mrps-18a (Mitochondrial Ribosomal Protein, Small), Caenorhabditis elegans

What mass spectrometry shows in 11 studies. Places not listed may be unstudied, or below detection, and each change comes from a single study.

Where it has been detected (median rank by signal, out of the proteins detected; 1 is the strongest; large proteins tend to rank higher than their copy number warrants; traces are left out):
whole body  no. 2300 of 5100 (3 studies, 2200 to 3500)
whole animal  no. 2400 of 5000 (3 studies, 2000 to 2900)
gonad  no. 1700 of 2500 (1 study)
young adult  no. 2600 of 5400 (1 study)
whole organism  no. 2700 of 5100 (3 studies, 2600 to 3100)